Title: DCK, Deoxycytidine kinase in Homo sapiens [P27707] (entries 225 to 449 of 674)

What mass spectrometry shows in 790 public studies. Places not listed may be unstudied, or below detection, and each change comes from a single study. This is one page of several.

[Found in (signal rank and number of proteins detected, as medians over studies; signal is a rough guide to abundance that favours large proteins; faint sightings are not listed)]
  MCF10A cells | rank 2600 of 7300 (4 studies, 2000 to 3500)
  cultured cancer cells | rank 2800 of 8300 (1 study)
  NCI-H1975 cells | rank 2800 of 7900 (1 study)
  synovial membrane | rank 2600 of 7000 (1 study)
  Calu-3 cells (Homo sapiens with Severe acute respiratory syndrome coronavirus 2) | rank 2700 of 7400 (3 studies, 2400 to 3600)
  Ewing sarcoma cells | rank 2700 of 7300 (1 study)
  dermal microvascular endothelial cells | rank 2600 of 6700 (2 studies, 2100 to 3100)
  mesangial cells | rank 2600 of 6800 (1 study)
  skin fibroblasts | rank 2100 of 4500 (5 studies, 710 to 2600)
  SK-N-BE(2) cells | rank 2600 of 6600 (2 studies, 1600 to 3600)
  fibroblasts | rank 2600 of 6800 (5 studies, 2300 to 3900)
  iPSC-derived cortical neurons | rank 2400 of 5500 (2 studies, 1500 to 3200)
  lung tumor | rank 2600 of 6600 (3 studies, 1400 to 2900)
  RD cells (Homo sapiens with Enterovirus A71) | rank 1600 of 2600 (1 study)
  BT-474 cells | rank 2500 of 5800 (4 studies, 1900 to 3100)
  lung adenocarcinoma cells | rank 2700 of 7100 (2 studies, 1600 to 3800)
  HEK293 cells | rank 2700 of 6900 (33 studies, middle half 2200 to 3300)
  VCaP cells | rank 2600 of 6300 (2 studies, 2300 to 2800)
  JJN-3 cells | rank 3000 of 8400 (1 study)
  NCI-H929 cells | rank 3000 of 8500 (1 study)
  T47D cells | rank 2500 of 5700 (4 studies, 1900 to 2900)
  endothelial colony forming cells | rank 3000 of 8300 (1 study)
  A375 cells | rank 2500 of 6100 (11 studies, middle half 2100 to 2800)
  HT-1080 cells | rank 2700 of 6600 (4 studies, 1600 to 3000)
  HFFF-TERT fibroblasts (Homo sapiens with human cytomegalovirus) | rank 2500 of 5800 (1 study)
  AC16 cells | rank 2600 of 6500 (2 studies, 2200 to 3000)
  colorectal tumor | rank 3300 of 10000 (1 study)
  TT cells | rank 3000 of 8100 (1 study)
  AMO-1 cells | rank 2400 of 5300 (1 study)
  HMEC-1 cells | rank 1900 of 3300 (1 study)
  HLE-B3 cells | rank 2200 of 4600 (1 study)
  UM-UC-3 cells | rank 2100 of 4100 (2 studies, 1700 to 2500)
  epidermis | rank 1700 of 2600 (1 study)
  GAMG cells | rank 2800 of 7000 (2 studies, 2400 to 3100)
  CHME3 cells | rank 2000 of 3800 (1 study)
  macrophages | rank 2100 of 3900 (1 study)
  iPSC-derived midbrain dopaminergic neurons | rank 2700 of 6800 (2 studies, 2200 to 3200)
  glioma stem cells | rank 3100 of 8500 (2 studies)
  AGS cells | rank 2400 of 5300 (3 studies, 2000 to 2600)
  Caki-1 cells | rank 1900 of 3400 (1 study)
  1321N1 cells | rank 3500 of 11000 (1 study)
  cerebral organoids | rank 2700 of 6500 (6 studies, 1300 to 3800)
  foreskin fibroblasts | rank 2800 of 7200 (1 study)
  MEL202 R625G-DEG cells | rank 3000 of 7900 (1 study)
  THP-1 macrophages (Homo sapiens with Vaccinia virus) | rank 2900 of 7200 (1 study)
  BE(2)-C cells | rank 2900 of 7400 (1 study)
  differentiated neural progenitor cells | rank 2600 of 5900 (1 study)
  pleura | rank 2500 of 5500 (1 study)
  jejunal mucosa | rank 2700 of 6400 (1 study)
  DU145 cells | rank 2700 of 6200 (2 studies, 1900 to 3400)
  frontal lobe | rank 1800 of 3000 (1 study)
  bone marrow stromal stem cells | rank 2100 of 3700 (1 study)
  ABC-1 cells | rank 2000 of 3300 (1 study)
  LPS141 cells | rank 2800 of 6600 (1 study)
  MCF-7 cells | rank 2700 of 6400 (20 studies, middle half 2400 to 3000)
  A549 cells (Homo sapiens with Influenza B virus) | rank 2500 of 5300 (1 study)
  iPSC-derived neuronal cells | rank 3000 of 7600 (1 study)
  skin | rank 2400 of 5000 (2 studies, 2100 to 2700)
  A549-hACE2 cells (Homo sapiens with Severe acute respiratory syndrome coronavirus 2) | rank 2800 of 6700 (1 study)
  OE19 cells | rank 2000 of 3200 (1 study)
  neural progenitor cells | rank 2900 of 7300 (3 studies, 980 to 3200)
  aortic endothelial cells | rank 3200 of 8600 (1 study)
  A549 cells (Homo sapiens with Influenza A virus) | rank 2900 of 7100 (4 studies, 2300 to 3900)
  A431 cells | rank 3100 of 7900 (3 studies, 2000 to 4000)
  jejunal enterocytes | rank 2700 of 6200 (1 study)
  iPSC-derived cardiac cells | rank 2900 of 6800 (1 study)
  HEL92.1.7 cells | rank 2600 of 5800 (1 study)
  monocyte-derived macrophages | rank 2600 of 5800 (5 studies, 1500 to 3800)
  DKFZ-BT40 cells | rank 2600 of 5600 (1 study)
  RPE1 cells | rank 2400 of 4600 (3 studies, 2000 to 2800)
  HCCLM3 cells | rank 2700 of 5800 (1 study)
  low-grade serous ovarian cancer cells | rank 2000 of 3400 (1 study)
  osteosarcoma cells | rank 3000 of 7100 (1 study)
  GSC456 glioblastoma stem cells | rank 2900 of 7000 (1 study)
  blood neutrophils | rank 2200 of 4000 (7 studies, 1300 to 2700)
  A1847 cells | rank 2300 of 4400 (1 study)
  bone marrow mesenchymal progenitor cells | rank 2100 of 3500 (1 study)
  MEG-01 cells | rank 3000 of 7300 (2 studies, 2900 to 3200)
  BT40 cells | rank 2400 of 4600 (1 study)
  placenta barrier model | rank 3000 of 7000 (1 study)
  SNU-387 cells | rank 2800 of 6300 (2 studies, 2600 to 3000)
  1BR3-hTERT cells | rank 3100 of 7400 (1 study)
  NB1 cells | rank 3300 of 8300 (2 studies, 2800 to 3700)
  HMC3 cells | rank 3200 of 8100 (2 studies, 2300 to 4100)
  Huh7 cells | rank 3100 of 7600 (7 studies, 2100 to 4200)
  medulloblastoma | rank 3100 of 7700 (2 studies, 2700 to 3600)
  choroid plexus organoids | rank 2900 of 6300 (1 study)
  Huh7 cells (Homo sapiens with Severe acute respiratory syndrome coronavirus 2) | rank 3100 of 7600 (1 study)
  HepG2 cells | rank 3000 of 6700 (17 studies, middle half 2400 to 3300)
  ovarian tumor | rank 3100 of 7300 (3 studies, 2000 to 4200)
  RPTEC/TERT1 cells | rank 2100 of 3300 (2 studies, 1700 to 2500)
  HCT-15 cells | rank 2800 of 5900 (2 studies, 1200 to 4300)
  LN-229 cells | rank 1900 of 2900 (1 study)
  lymphoblastoid cells | rank 2200 of 3600 (2 studies, 1600 to 2800)
  MDA-MB-468 cells | rank 2900 of 6200 (4 studies, 2100 to 4700)
  cultured breast cell line | rank 3000 of 6900 (1 study)
  T-REx-293 cells | rank 3100 of 7100 (2 studies, 2900 to 3300)
  A-498 cells | rank 2700 of 5300 (2 studies, 2200 to 3100)
  THP-1 cells (Homo sapiens with Mycobacterium marinum) | rank 2000 of 3100 (1 study)
  RC-K8 cells | rank 3200 of 7800 (1 study)
  A549-hACE2 cells | rank 3000 of 6700 (1 study)
  BEAS-2B cells | rank 2600 of 5100 (2 studies, 1500 to 3800)
  Panc-1 cells | rank 3000 of 6600 (5 studies, 1900 to 3700)
  breast | rank 2800 of 5900 (1 study)
  pancreatic tumor | rank 3300 of 8200 (2 studies, 3000 to 3600)
  induced pluripotent stem cells | rank 3300 of 7800 (9 studies, middle half 2500 to 4300)
  Caco-2 cells | rank 2800 of 5700 (4 studies, 2100 to 2900)
  cortical organoids | rank 2700 of 5500 (2 studies, 1800 to 3600)
  ECRF24 cells | rank 2100 of 3300 (1 study)
  neural stem cells | rank 3400 of 8400 (2 studies, 2800 to 4000)
  3D bone model | rank 2100 of 3300 (1 study)
  KG-1 cells | rank 2900 of 6000 (1 study)
  patient-derived glioblastoma cells | rank 2400 of 4100 (1 study)
  cancer-associated fibroblasts | rank 3000 of 6700 (2 studies, 2800 to 3300)
  brain organoids (Homo sapiens with Oropouche virus) | rank 2700 of 5200 (1 study)
  breast tumor | rank 2600 of 4900 (3 studies, 2300 to 3100)
  gastric cancer cell lines | rank 3200 of 7500 (1 study)
  low-density neutrophils | rank 2100 of 3200 (1 study)
  SW48 cells | rank 2200 of 3400 (1 study)
  Caki-2 cells | rank 2100 of 3300 (1 study)
  HUVEC | rank 3400 of 8500 (3 studies, 1900 to 3700)
  HK-2 cells | rank 2500 of 4600 (2 studies, 2300 to 2800)
  A549 cells | rank 3200 of 7200 (19 studies, middle half 2700 to 3400)
  ERα-CALUX cells | rank 2600 of 4700 (1 study)
  glioblastoma stem cells | rank 2200 of 3400 (1 study)
  NIH:OVCAR-3 cells | rank 2700 of 4900 (1 study)
  SK-MEL-28 cells | rank 4000 of 11000 (1 study)
  HEK293T cells | rank 3000 of 6400 (22 studies, middle half 2600 to 3300)
  tumor pericytes | rank 2900 of 5600 (1 study)
  brain microvascular endothelial cells | rank 2700 of 5100 (4 studies, 2400 to 3200)
  HFF-1 cells | rank 2800 of 5400 (3 studies, 2000 to 3300)
  lung endothelial cells | rank 3500 of 8500 (1 study)
  iPSC-derived neural cells | rank 3500 of 8300 (1 study)
  ES-2 cells | rank 2700 of 4800 (1 study)
  ACHN cells | rank 2200 of 3400 (1 study)
  pancreatic duct-like organoids | rank 2700 of 5000 (2 studies, 2600 to 2900)
  urinary bladder | rank 2600 of 4600 (1 study)
  induced neurons | rank 3400 of 7600 (3 studies, 3200 to 5200)
  Calu-3 cells | rank 3300 of 7400 (2 studies, 3100 to 3600)
  HUVEC-CS cells | rank 3000 of 5900 (1 study)
  HaCaT cells | rank 3700 of 9000 (2 studies, 3600 to 3800)
  KGN cells | rank 2300 of 3500 (1 study)
  patient-derived tumoroids | rank 3200 of 6600 (1 study)
  liver sinusoidal endothelial cells | rank 3200 of 6800 (1 study)
  iPSC-derived astrocytes (Homo sapiens with JC polyomavirus) | rank 3400 of 7600 (1 study)
  COR-L24 cells | rank 3600 of 8500 (1 study)
  C-28/I2 cells | rank 2400 of 3800 (1 study)
  pancreas | rank 2900 of 5400 (2 studies, 2100 to 3700)
  mesenchymal stem cells | rank 3300 of 6900 (2 studies, 2400 to 4100)
  colon | rank 2700 of 4800 (3 studies, 2000 to 3700)
  lung | rank 3400 of 7300 (4 studies, 3000 to 3600)
  HGEK-16 gingival keratinocytes (Homo sapiens with Aggregatibacter aphrophilus) | rank 2300 of 3300 (1 study)
  HGEK-16 gingival keratinocytes (Homo sapiens with Aggregatibacter aphrophilus with Aggregatibacter actinomycetemcomitans) | rank 2300 of 3300 (1 study)
  kidney endothelial cells | rank 3700 of 8500 (1 study)
  HGEK-16 gingival keratinocytes (Homo sapiens with Aggregatibacter actinomycetemcomitans) | rank 2300 of 3300 (1 study)
  umbilical vein endothelial cells | rank 3000 of 5600 (4 studies, 1600 to 3700)
  HPAF-II cells | rank 2800 of 4900 (1 study)
  medulloblastoma tumor | rank 3700 of 8300 (1 study)
  BeWo b30 cells | rank 2500 of 4000 (1 study)
  LM2 cells | rank 3500 of 7400 (1 study)
  pancreatic cancer cells | rank 3400 of 7000 (2 studies, 3000 to 3800)
  dermal fibroblasts | rank 3100 of 5900 (5 studies, 2900 to 3300)
  HFFF-TERT fibroblasts (Homo sapiens with Vaccinia virus) | rank 3400 of 6900 (2 studies, 2300 to 4500)
  embryonic stem cells | rank 3700 of 8100 (4 studies, 1600 to 4400)
  NCI-H2030 cells | rank 3300 of 6500 (2 studies, 3200 to 3400)
  enteroids | rank 3300 of 6300 (1 study)
  DKFZ-BT66 cells | rank 3100 of 5700 (1 study)
  HK-2 cells (Homo sapiens with Severe acute respiratory syndrome coronavirus 2) | rank 2700 of 4300 (1 study)
  iPSC-derived myoblasts | rank 3100 of 5700 (1 study)
  iPSC-derived dopaminergic neurons | rank 3800 of 8800 (1 study)
  iPSC-derived neurons | rank 3700 of 8100 (3 studies, 3400 to 4100)
  iPSC-derived cardiomyocytes | rank 3300 of 6500 (3 studies, 2800 to 4200)
  pericytes (Homo sapiens with Human immunodeficiency virus 1 with Severe acute respiratory syndrome coronavirus 2) | rank 3300 of 6500 (1 study)
  skin tumor | rank 3300 of 6500 (1 study)
  skull bone marrow | rank 2700 of 4300 (1 study)
  CaOV3 cells | rank 2900 of 5000 (1 study)
  dentate gyrus | rank 2900 of 4900 (1 study)
  pericytes | rank 3400 of 6500 (1 study)
  liver metastasis | rank 3500 of 7000 (1 study)
  HFFF-TERT fibroblasts | rank 3500 of 6900 (2 studies, 2300 to 4600)
  PSN1 cells | rank 3900 of 8900 (1 study)
  A549-ACE2 cells | rank 3000 of 5100 (3 studies, 2900 to 3400)
  ARPE-19 cells | rank 3400 of 6600 (2 studies, 2400 to 4400)
  HEK293 Flp-In cells | rank 3900 of 8400 (1 study)
  HFFF2 cells (Homo sapiens with Human betaherpesvirus 5) | rank 3500 of 6800 (1 study)
  TIG-3 cells | rank 3400 of 6700 (1 study)
  EA.hy926 cells | rank 3700 of 7900 (2 studies, 3200 to 4300)
  fibroblasts (Homo sapiens with Human betaherpesvirus 5) | rank 3500 of 6900 (1 study)
  H9 embryonic stem cells | rank 2900 of 4600 (1 study)
  SU.86.86 cells | rank 3800 of 7900 (1 study)
  KMS-34 cells | rank 2900 of 4700 (1 study)
  coronary artery endothelial cells | rank 2900 of 4800 (2 studies, 2600 to 3300)
  A549-ACE2 cells (Homo sapiens with Severe acute respiratory syndrome coronavirus 2) | rank 3100 of 5200 (3 studies, 2800 to 3300)
  intestinal epithelial cell monolayers | rank 3200 of 5500 (1 study)
  LS1034 cells | rank 3800 of 7900 (1 study)
  Flp-In 293 cells | rank 3700 of 7700 (1 study)
  keratinocytes | rank 2800 of 4200 (1 study)
  bladder cancer cell lines | rank 3000 of 4900 (1 study)
  pericytes (Homo sapiens with Severe acute respiratory syndrome coronavirus 2) | rank 3500 of 6500 (1 study)
  HFF-1 cells (Homo sapiens with Human betaherpesvirus 5) | rank 3100 of 5100 (1 study)
  MCF7 and T47D cells | rank 3700 of 7400 (1 study)
  SW1990 cells | rank 3600 of 7000 (1 study)
  mammary xenograft tumor (Homo sapiens with Mus musculus) | rank 3900 of 8100 (1 study)
  LGG275 astrocytoma cells | rank 3200 of 5300 (1 study)
  SK-N-SH cells (Homo sapiens with Severe acute respiratory syndrome coronavirus 2) | rank 3000 of 4600 (1 study)
  fibroblasts (Homo sapiens with Murine respirovirus) | rank 3800 of 7300 (1 study)
  Huh7 cells (Homo sapiens with SARS coronavirus) | rank 3500 of 6500 (1 study)
  colorectal cancer organoids | rank 3500 of 6300 (2 studies, 2900 to 4100)
  A673 cells | rank 3500 of 6300 (1 study)
  head and neck squamous cell carcinoma tumor | rank 4300 of 9200 (1 study)
  cancer cell lines | rank 3700 of 6900 (2 studies, 2900 to 4600)
  dental pulp stem cells | rank 3000 of 4400 (1 study)
  pluripotent stem cells | rank 3400 of 5600 (1 study)
  A549-ACE2 cells (Homo sapiens with Severe acute respiratory syndrome-related coronavirus) | rank 3100 of 4800 (1 study)
  JHOC-5 cells | rank 3800 of 6900 (2 studies, 3000 to 4500)
  HepAD38 cells | rank 3000 of 4400 (1 study)
  granulosa cells | rank 3500 of 5700 (1 study)
  soleus muscle | rank 3500 of 5800 (1 study)
  white matter | rank 3800 of 6900 (1 study)
  SK-OV-3 cells | rank 3200 of 4800 (3 studies, 2400 to 3400)
  AC16 cells (Homo sapiens with Severe acute respiratory syndrome coronavirus 2) | rank 3000 of 4400 (1 study)
  SEM cells | rank 4200 of 8100 (1 study)
  SK-N-BE(2) cells (Homo sapiens with Human alphaherpesvirus 3) | rank 3500 of 5600 (1 study)
  colon organoids | rank 4000 of 7500 (1 study)
  KM12L4a cells | rank 3500 of 5600 (1 study)